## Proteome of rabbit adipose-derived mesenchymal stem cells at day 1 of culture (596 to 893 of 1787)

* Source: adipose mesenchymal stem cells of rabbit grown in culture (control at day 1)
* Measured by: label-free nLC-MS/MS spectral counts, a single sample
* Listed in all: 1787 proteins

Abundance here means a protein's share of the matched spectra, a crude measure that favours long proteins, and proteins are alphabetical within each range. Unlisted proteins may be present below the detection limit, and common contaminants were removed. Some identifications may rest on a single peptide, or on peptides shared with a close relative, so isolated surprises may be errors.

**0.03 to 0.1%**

| symbol | protein | matched species |
| --- | --- | --- |
| ACAA2 | 3-ketoacyl-CoA thiolase, mitochondrial | Bos taurus |
| ACADL | Long-chain specific acyl-CoA dehydrogenase, mitochondrial | Homo sapiens |
| ACOT9 | Acyl-coenzyme A thioesterase 9, mitochondrial | Homo sapiens |
| ACTL6A | Actin-like protein 6A | Homo sapiens |
| ADH5 | Alcohol dehydrogenase class-3 | Oryctolagus cuniculus |
| ADSS2 | Adenylosuccinate synthetase isozyme 2 | Bos taurus |
| AFG3L2 | Mitochondrial inner membrane m-AAA protease component AFG3L2 | Bos taurus |
| AIMP1 | Aminoacyl tRNA synthase complex-interacting multifunctional protein 1 | Homo sapiens |
| AK1 | Adenylate kinase isoenzyme 1 | Bos taurus |
| AK3 | GTP:AMP phosphotransferase AK3, mitochondrial | Homo sapiens |
| ALDH1A3 | Retinaldehyde dehydrogenase 3 | Homo sapiens |
| ANKFY1 | Rabankyrin-5 | Homo sapiens |
| ANO6 | Anoctamin-6 | Homo sapiens |
| ANXA4 | Annexin A4 | Bos taurus |
| ANXA6 | Annexin A6 | Bos taurus |
| ANXA7 | Annexin A7 | Homo sapiens |
| AP1G1 | AP-1 complex subunit gamma-1 | Homo sapiens |
| AP1M1 | AP-1 complex subunit mu-1 | Bos taurus |
| AP2A1 | AP-2 complex subunit alpha-1 | Homo sapiens |
| AP3B1 | AP-3 complex subunit beta-1 | Homo sapiens |
| API5 | Apoptosis inhibitor 5 | Homo sapiens |
| APMAP | Adipocyte plasma membrane-associated protein | Homo sapiens |
| ARF3/ARF1 | ADP-ribosylation factor 3 | Bos taurus |
| ARF6 | ADP-ribosylation factor 6 | Homo sapiens |
| ARFGEF2 | Brefeldin A-inhibited guanine nucleotide-exchange protein 2 | Homo sapiens |
| ARHGEF1 | Rho guanine nucleotide exchange factor 1 | Homo sapiens |
| ARPC5 | Actin-related protein 2/3 complex subunit 5 | Bos taurus |
| ATP5PB | ATP synthase peripheral stalk subunit b, mitochondrial | Bos taurus |
| ATP6V1B2 | V-type proton ATPase subunit B, brain isoform | Bos taurus |
| BCLAF1 | Bcl-2-associated transcription factor 1 | Homo sapiens |
| BSG | Basigin | Oryctolagus cuniculus |
| BUB3 | Mitotic checkpoint protein BUB3 | Bos taurus |
| C4BPA | C4b-binding protein alpha chain | Bos taurus |
| CA12 | Carbonic anhydrase 12 | Oryctolagus cuniculus |
| CALD1 | Caldesmon | Homo sapiens |
| CALM | Calmodulin | Oryctolagus cuniculus |
| CAPN2 | Calpain-2 catalytic subunit | Oryctolagus cuniculus |
| CAPNS1 | Calpain small subunit 1 | Oryctolagus cuniculus |
| CAPRIN1 | Caprin-1 | Bos taurus |
| CAPZA2 | F-actin-capping protein subunit alpha-2 | Oryctolagus cuniculus |
| CCAR1 | Cell division cycle and apoptosis regulator protein 1 | Homo sapiens |
| CCAR2 | Cell cycle and apoptosis regulator protein 2 | Homo sapiens |
| CCDC6 | Coiled-coil domain-containing protein 6 | Homo sapiens |
| CD44 | CD44 antigen | Bos taurus |
| CDC37 | Hsp90 co-chaperone Cdc37 | Homo sapiens |
| CDK1 | Cyclin-dependent kinase 1 | Homo sapiens |
| CERCAM | Inactive glycosyltransferase 25 family member 3 | Homo sapiens |
| CLASP2 | CLIP-associating protein 2 | Homo sapiens |
| CLPX | ATP-dependent clpX-like chaperone, mitochondrial | Homo sapiens |
| CLTA | Clathrin light chain A | Homo sapiens |
| CMAS | N-acylneuraminate cytidylyltransferase | Homo sapiens |
| COL5A1 | Collagen alpha-1(V) chain | Homo sapiens |
| COPE | Coatomer subunit epsilon | Bos taurus |
| COPS2 | COP9 signalosome complex subunit 2 | Homo sapiens |
| COPS6 | COP9 signalosome complex subunit 6 | Bos taurus |
| CORO1B | Coronin-1B | Oryctolagus cuniculus |
| CORO1C | Coronin-1C | Homo sapiens |
| COX5A | Cytochrome c oxidase subunit 5A, mitochondrial | Bos taurus |
| CPNE3 | Copine-3 | Homo sapiens |
| CPSF6 | Cleavage and polyadenylation specificity factor subunit 6 | Bos taurus |
| CRYAB | Alpha-crystallin B chain | Oryctolagus cuniculus |
| CSK | Tyrosine-protein kinase CSK | Homo sapiens |
| CSRP2 | Cysteine and glycine-rich protein 2 | Bos taurus |
| CUL1 | Cullin-1 | Homo sapiens |
| CUL3 | Cullin-3 | Homo sapiens |
| CYB5A | Cytochrome b5 | Oryctolagus cuniculus |
| CYB5R3 | NADH-cytochrome b5 reductase 3 | Bos taurus |
| DBN1 | Drebrin | Homo sapiens |
| DDX18 | ATP-dependent RNA helicase DDX18 | Homo sapiens |
| DDX23 | Probable ATP-dependent RNA helicase DDX23 | Homo sapiens |
| DHX29 | ATP-dependent RNA helicase DHX29 | Homo sapiens |
| DIS3 | Exosome complex exonuclease RRP44 | Homo sapiens |
| DKC1 | H/ACA ribonucleoprotein complex subunit DKC1 | Homo sapiens |
| DLAT | Dihydrolipoyllysine-residue acetyltransferase component of pyruvate dehydrogenase complex, mitochondrial | Homo sapiens |
| DLD | Dihydrolipoyl dehydrogenase, mitochondrial | Homo sapiens |
| DNAJB11 | DnaJ homolog subfamily B member 11 | Homo sapiens |
| DNAJC10 | DnaJ homolog subfamily C member 10 | Homo sapiens |
| DNAJC3 | DnaJ homolog subfamily C member 3 | Homo sapiens |
| DOCK7 | Dedicator of cytokinesis protein 7 | Homo sapiens |
| DPP4 | Dipeptidyl peptidase 4 | Bos taurus |
| DYNC1LI2 | Cytoplasmic dynein 1 light intermediate chain 2 | Homo sapiens |
| DYNLL1 | Dynein light chain 1, cytoplasmic | Oryctolagus cuniculus |
| EGFR | Epidermal growth factor receptor | Homo sapiens |
| ELOC | Elongin-C | Bos taurus |
| ERGIC1 | Endoplasmic reticulum-Golgi intermediate compartment protein 1 | Homo sapiens |
| ERLIN2 | Erlin-2 | Homo sapiens |
| ESYT1 | Extended synaptotagmin-1 | Homo sapiens |
| ETFA | Electron transfer flavoprotein subunit alpha, mitochondrial | Bos taurus |
| FARP1 | FERM, ARHGEF and pleckstrin domain-containing protein 1 | Homo sapiens |
| FASN | Fatty acid synthase | Bos taurus |
| FH | Fumarate hydratase, mitochondrial | Homo sapiens |
| FKBP7 | Peptidyl-prolyl cis-trans isomerase FKBP7 | Homo sapiens |
| FLII | Protein flightless-1 homolog | Homo sapiens |
| FLOT1 | Flotillin-1 | Bos taurus |
| FXR2 | RNA-binding protein FXR2 | Homo sapiens |
| G6PD | Glucose-6-phosphate 1-dehydrogenase | Homo sapiens |
| GALNT2 | Polypeptide N-acetylgalactosaminyltransferase 2 | Homo sapiens |
| GAPVD1 | GTPase-activating protein and VPS9 domain-containing protein 1 | Homo sapiens |
| GART | Trifunctional purine biosynthetic protein adenosine-3 | Homo sapiens |
| GLRX3 | Glutaredoxin-3 | Homo sapiens |
| GMPS | GMP synthase [glutamine-hydrolyzing] | Homo sapiens |
| GNE | Bifunctional UDP-N-acetylglucosamine 2-epimerase/N-acetylmannosamine kinase | Homo sapiens |
| GORASP2 | Golgi reassembly-stacking protein 2 | Homo sapiens |
| GOT2 | Aspartate aminotransferase, mitochondrial | Oryctolagus cuniculus |
| GPC6 | Glypican-6 | Homo sapiens |
| GPX1 | Glutathione peroxidase 1 | Oryctolagus cuniculus |
| GTF2I | General transcription factor II-I | Bos taurus |
| H1-4 | Histone H1.4 | Oryctolagus cuniculus |
| H2AZ2/H2AZ1 | Histone H2A.V | Bos taurus |
| HACD3 | Very-long-chain (3R)-3-hydroxyacyl-CoA dehydratase 3 | Homo sapiens |
| HADHB | Trifunctional enzyme subunit beta, mitochondrial | Bos taurus |
| HEATR1 | HEAT repeat-containing protein 1 | Homo sapiens |
| HECTD1 | E3 ubiquitin-protein ligase HECTD1 | Homo sapiens |
| HINT1 | Adenosine 5'-monophosphoramidase HINT1 | Oryctolagus cuniculus |
| HSD17B10 | 3-hydroxyacyl-CoA dehydrogenase type-2 | Homo sapiens |
| HSP90AA1 | Heat shock protein HSP 90-alpha | Oryctolagus cuniculus |
| HSPA12A | Heat shock 70 kDa protein 12A | Homo sapiens |
| HSPA1B/HSPA1A | Heat shock 70 kDa protein 1B | Bos taurus |
| HSPE1 | 10 kDa heat shock protein, mitochondrial | Bos taurus |
| IDH3B | Isocitrate dehydrogenase [NAD] subunit beta, mitochondrial | Homo sapiens |
| IDH3G | Isocitrate dehydrogenase [NAD] subunit gamma, mitochondrial | Homo sapiens |
| ILF3 | Interleukin enhancer-binding factor 3 | Homo sapiens |
| IMMT | MICOS complex subunit MIC60 | Homo sapiens |
| IPO11 | Importin-11 | Homo sapiens |
| ITGA5 | Integrin alpha-5 | Homo sapiens |
| ITGB3 | Integrin beta-3 | Homo sapiens |
| KANK2 | KN motif and ankyrin repeat domain-containing protein 2 | Bos taurus |
| KDELR2 | ER lumen protein-retaining receptor 2 | Bos taurus |
| KHDRBS1 | KH domain-containing, RNA-binding, signal transduction-associated protein 1 | Homo sapiens |
| KPNA3 | Importin subunit alpha-4 | Homo sapiens |
| LASP1 | LIM and SH3 domain protein 1 | Oryctolagus cuniculus |
| LGB | Beta-lactoglobulin | Bos taurus |
| LIMA1 | LIM domain and actin-binding protein 1 | Homo sapiens |
| LIMS1 | LIM and senescent cell antigen-like-containing domain protein 1 | Homo sapiens |
| LMNB2 | Lamin-B2 | Homo sapiens |
| LUC7L2 | Putative RNA-binding protein Luc7-like 2 | Homo sapiens |
| MAP2K3 | Dual specificity mitogen-activated protein kinase kinase 3 | Homo sapiens |
| MAPKAPK2 | MAP kinase-activated protein kinase 2 | Oryctolagus cuniculus |
| MAPRE1 | Microtubule-associated protein RP/EB family member 1 | Homo sapiens |
| MAPRE2 | Microtubule-associated protein RP/EB family member 2 | Bos taurus |
| MBOAT7 | Membrane-bound acylglycerophosphatidylinositol O-acyltransferase MBOAT7 | Homo sapiens |
| MCU | Calcium uniporter protein, mitochondrial | Homo sapiens |
| MEMO1 | Protein MEMO1 | Bos taurus |
| MLEC | Malectin | Homo sapiens |
| MON2 | Protein MON2 homolog | Homo sapiens |
| MTOR | Serine/threonine-protein kinase mTOR | Homo sapiens |
| MYH2 | Myosin-2 | Homo sapiens |
| MYO1E | Unconventional myosin-Ie | Homo sapiens |
| NAA10 | N-alpha-acetyltransferase 10 | Bos taurus |
| NAPA | Alpha-soluble NSF attachment protein | Bos taurus |
| NCAPD2 | Condensin complex subunit 1 | Homo sapiens |
| NCBP1 | Nuclear cap-binding protein subunit 1 | Homo sapiens |
| NDUFS1 | NADH-ubiquinone oxidoreductase 75 kDa subunit, mitochondrial | Bos taurus |
| NEK7 | Serine/threonine-protein kinase Nek7 | Homo sapiens |
| NES | Nestin | Homo sapiens |
| NF1 | Neurofibromin | Homo sapiens |
| NME2 | Nucleoside diphosphate kinase B | Bos taurus |
| NUP107 | Nuclear pore complex protein Nup107 | Homo sapiens |
| NUP160 | Nuclear pore complex protein Nup160 | Homo sapiens |
| NXN | Nucleoredoxin | Bos taurus |
| OAT | Ornithine aminotransferase, mitochondrial | Homo sapiens |
| OGT | UDP-N-acetylglucosamine--peptide N-acetylglucosaminyltransferase 110 kDa subunit | Oryctolagus cuniculus |
| OTUB1 | Ubiquitin thioesterase OTUB1 | Homo sapiens |
| OXCT1 | Succinyl-CoA:3-ketoacid coenzyme A transferase 1, mitochondrial | Homo sapiens |
| OXSR1 | Serine/threonine-protein kinase OSR1 | Homo sapiens |
| P02251 | Histone H1.3 | Oryctolagus cuniculus |
| P3H3 | Prolyl 3-hydroxylase 3 | Homo sapiens |
| PAK2 | Serine/threonine-protein kinase PAK 2 | Oryctolagus cuniculus |
| PALM2AKAP2 | PALM2-AKAP2 fusion protein | Homo sapiens |
| PCNA | Proliferating cell nuclear antigen | Bos taurus |
| PCOLCE | Procollagen C-endopeptidase enhancer 1 | Homo sapiens |
| PDGFRB | Platelet-derived growth factor receptor beta | Homo sapiens |
| PDHB | Pyruvate dehydrogenase E1 component subunit beta, mitochondrial | Homo sapiens |
| PDIA5 | Protein disulfide-isomerase A5 | Homo sapiens |
| PDLIM5 | PDZ and LIM domain protein 5 | Homo sapiens |
| PDLIM7 | PDZ and LIM domain protein 7 | Homo sapiens |
| PDXDC1 | Pyridoxal-dependent decarboxylase domain-containing protein 1 | Bos taurus |
| PFKM | ATP-dependent 6-phosphofructokinase, muscle type | Oryctolagus cuniculus |
| PGRMC2 | Membrane-associated progesterone receptor component 2 | Homo sapiens |
| PHLDB1 | Pleckstrin homology-like domain family B member 1 | Homo sapiens |
| PIN1 | Peptidyl-prolyl cis-trans isomerase NIMA-interacting 1 | Bos taurus |
| PITPNB | Phosphatidylinositol transfer protein beta isoform | Bos taurus |
| PKM | Pyruvate kinase PKM | Homo sapiens |
| PLXNB2 | Plexin-B2 | Homo sapiens |
| POLR2B | DNA-directed RNA polymerase II subunit RPB2 | Homo sapiens |
| PPFIBP1 | Liprin-beta-1 | Homo sapiens |
| PPM1G | Protein phosphatase 1G | Bos taurus |
| PPP1R12A | Protein phosphatase 1 regulatory subunit 12A | Homo sapiens |
| PPP3CA | Protein phosphatase 3 catalytic subunit alpha | Bos taurus |
| PPP6R3 | Serine/threonine-protein phosphatase 6 regulatory subunit 3 | Homo sapiens |
| PRDX6 | Peroxiredoxin-6 | Homo sapiens |
| PRMT1 | Protein arginine N-methyltransferase 1 | Homo sapiens |
| PRPF19 | Pre-mRNA-processing factor 19 | Homo sapiens |
| PRPF6 | Pre-mRNA-processing factor 6 | Bos taurus |
| PRRC1 | Protein PRRC1 | Homo sapiens |
| PSMD4 | 26S proteasome non-ATPase regulatory subunit 4 | Bos taurus |
| PSMD8 | 26S proteasome non-ATPase regulatory subunit 8 | Bos taurus |
| PSPC1 | Paraspeckle component 1 | Homo sapiens |
| PTGES3 | Prostaglandin E synthase 3 | Bos taurus |
| PURA | Transcriptional activator protein Pur-alpha | Homo sapiens |
| RAB10 | Ras-related protein Rab-10 | Homo sapiens |
| RAB21 | Ras-related protein Rab-21 | Bos taurus |
| RAB5C | Ras-related protein Rab-5C | Homo sapiens |
| RAB6A | Ras-related protein Rab-6A | Homo sapiens |
| RAC1 | Ras-related C3 botulinum toxin substrate 1 | Bos taurus |
| RAD50 | DNA repair protein RAD50 | Homo sapiens |
| RANBP1 | Ran-specific GTPase-activating protein | Homo sapiens |
| RBBP7 | Histone-binding protein RBBP7 | Bos taurus |
| RBM25 | RNA-binding protein 25 | Homo sapiens |
| RBM39 | RNA-binding protein 39 | Homo sapiens |
| RBM4 | RNA-binding protein 4 | Homo sapiens |
| RBM8A | RNA-binding protein 8A | Bos taurus |
| RBMX | RNA-binding motif protein, X chromosome | Homo sapiens |
| RGPD3/RGPD4/RGPD1/… | RanBP2-like and GRIP domain-containing protein 3 | Homo sapiens |
| RHOG | Rho-related GTP-binding protein RhoG | Homo sapiens |
| RPL11 | Large ribosomal subunit protein uL5 | Bos taurus |
| RPL13 | Large ribosomal subunit protein eL13 | Bos taurus |
| RPL24 | Large ribosomal subunit protein eL24 | Bos taurus |
| RPL28 | Large ribosomal subunit protein eL28 | Bos taurus |
| RPL3 | Large ribosomal subunit protein uL3 | Bos taurus |
| RPL35A | Large ribosomal subunit protein eL33 | Bos taurus |
| RPL36A | Large ribosomal subunit protein eL42 | Bos taurus |
| RPL37A | Large ribosomal subunit protein eL43 | Bos taurus |
| RPL38 | Large ribosomal subunit protein eL38 | Bos taurus |
| RPS12 | Small ribosomal subunit protein eS12 | Bos taurus |
| RPS20 | Small ribosomal subunit protein uS10 | Bos taurus |
| RPS24 | Small ribosomal subunit protein eS24 | Bos taurus |
| RPS27 | Small ribosomal subunit protein eS27 | Bos taurus |
| RPS27A | Ubiquitin-ribosomal protein eS31 fusion protein | Bos taurus |
| RRAS2 | Ras-related protein R-Ras2 | Homo sapiens |
| RTN4 | Reticulon-4 | Homo sapiens |
| RTRAF | RNA transcription, translation and transport factor protein | Homo sapiens |
| S100A10 | Protein S100-A10 | Oryctolagus cuniculus |
| SAMM50 | Sorting and assembly machinery component 50 homolog | Homo sapiens |
| SAP18 | Histone deacetylase complex subunit SAP18 | Bos taurus |
| SARS1 | Serine--tRNA ligase, cytoplasmic | Bos taurus |
| SART3 | Spliceosome associated factor 3, U4/U6 recycling protein | Homo sapiens |
| SCFD1 | Sec1 family domain-containing protein 1 | Homo sapiens |
| SDHB | Succinate dehydrogenase [ubiquinone] iron-sulfur subunit, mitochondrial | Bos taurus |
| SDK1 | Protein sidekick-1 | Homo sapiens |
| SEC11A | Signal peptidase complex catalytic subunit SEC11A | Bos taurus |
| SEC24B | Protein transport protein Sec24B | Homo sapiens |
| SEC24C | Protein transport protein Sec24C | Homo sapiens |
| SEC24D | Protein transport protein Sec24D | Homo sapiens |
| SEH1L | Nucleoporin SEH1 | Homo sapiens |
| SEL1L | Protein sel-1 homolog 1 | Homo sapiens |
| SERPINA3-1 | Serpin A3-1 | Bos taurus |
| SFXN1 | Sideroflexin-1 | Homo sapiens |
| SH3GLB1 | Endophilin-B1 | Bos taurus |
| SKIC2 | Superkiller complex protein 2 | Homo sapiens |
| SLC1A5 | Neutral amino acid transporter B(0) | Oryctolagus cuniculus |
| SLC25A1 | Tricarboxylate transport protein, mitochondrial | Homo sapiens |
| SLC25A24 | Mitochondrial adenyl nucleotide antiporter SLC25A24 | Oryctolagus cuniculus |
| SLC25A4 | ADP/ATP translocase 1 | Oryctolagus cuniculus |
| SNRNP70 | U1 small nuclear ribonucleoprotein 70 kDa | Bos taurus |
| SNX18 | Sorting nexin-18 | Homo sapiens |
| SNX3 | Sorting nexin-3 | Bos taurus |
| SNX6 | Sorting nexin-6 | Homo sapiens |
| SPCS2 | Signal peptidase complex subunit 2 | Homo sapiens |
| SQOR | Sulfide:quinone oxidoreductase, mitochondrial | Homo sapiens |
| SRM | Spermidine synthase | Homo sapiens |
| SRPK1 | SRSF protein kinase 1 | Homo sapiens |
| SRSF3 | Serine/arginine-rich splicing factor 3 | Bos taurus |
| SSB | Lupus La protein | Homo sapiens |
| STAT5B/STAT5A | Signal transducer and activator of transcription 5B | Bos taurus |
| STOML2 | Stomatin-like protein 2, mitochondrial | Homo sapiens |
| SUCLA2 | Succinate--CoA ligase [ADP-forming] subunit beta, mitochondrial | Homo sapiens |
| SUCLG2 | Succinate--CoA ligase [GDP-forming] subunit beta, mitochondrial | Homo sapiens |
| SURF4 | Surfeit locus protein 4 | Bos taurus |
| SWAP70 | Switch-associated protein 70 | Homo sapiens |
| TAGLN | Transgelin | Bos taurus |
| TARDBP | TAR DNA-binding protein 43 | Homo sapiens |
| TECR | Very-long-chain enoyl-CoA reductase | Bos taurus |
| TEP1 | Telomerase protein component 1 | Homo sapiens |
| TLN2 | Talin-2 | Homo sapiens |
| TMED4 | Transmembrane emp24 domain-containing protein 4 | Homo sapiens |
| TMED7 | Transmembrane emp24 domain-containing protein 7 | Homo sapiens |
| TNPO2 | Transportin-2 | Homo sapiens |
| TOMM70 | Mitochondrial import receptor subunit TOM70 | Homo sapiens |
| TPI1 | Triosephosphate isomerase | Oryctolagus cuniculus |
| TRIP13 | Pachytene checkpoint protein 2 homolog | Homo sapiens |
| TUBB5 | Tubulin beta-5 chain | Bos taurus |
| TXNDC5 | Thioredoxin domain-containing protein 5 | Homo sapiens |
| U2AF2 | Splicing factor U2AF 65 kDa subunit | Homo sapiens |
| UBA6 | Ubiquitin-like modifier-activating enzyme 6 | Homo sapiens |
| UFL1 | E3 UFM1-protein ligase 1 | Bos taurus |
| UGGT2 | UDP-glucose:glycoprotein glucosyltransferase 2 | Homo sapiens |
| UMPS | Uridine 5'-monophosphate synthase | Homo sapiens |
| UNC45A | Protein unc-45 homolog A | Homo sapiens |
| UQCRC2 | Cytochrome b-c1 complex subunit 2, mitochondrial | Bos taurus |
| USP4 | Ubiquitin carboxyl-terminal hydrolase 4 | Bos taurus |
| USP47 | Ubiquitin carboxyl-terminal hydrolase 47 | Homo sapiens |
| Vps29 | Vacuolar protein sorting-associated protein 29 | Homo sapiens |
| VPS4B | Vacuolar protein sorting-associated protein 4B | Bos taurus |
| XPOT | Exportin-T | Homo sapiens |
| YWHAE | 14-3-3 protein epsilon | Bos taurus |
| YWHAZ | 14-3-3 protein zeta/delta | Bos taurus |
| ZNF326 | DBIRD complex subunit ZNF326 | Homo sapiens |